# Bos taurus PRMT1 type I protein arginine methyltransferase [A0ABZ3NNC5]

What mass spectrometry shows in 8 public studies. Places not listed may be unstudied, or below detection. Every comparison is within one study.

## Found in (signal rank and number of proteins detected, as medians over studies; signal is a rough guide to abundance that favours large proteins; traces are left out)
• granulosa cells  rank 230 of 4100 (1 study)
• blastocyst  rank 560 of 2300 (1 study)
• submandibular gland  rank 660 of 3100 (1 study)
• corpus luteum  rank 560 of 1700 (1 study)
• MDBK cells (Bos taurus with Caprine alphaherpesvirus 1)  rank 900 of 3100 (1 study)
• kidney  rank 1200 of 5200 (1 study)
• MDBK cells  rank 920 of 3100 (1 study)
• rumen epithelium  rank 940 of 3000 (1 study)
• arcuate nucleus  rank 1400 of 4300 (1 study)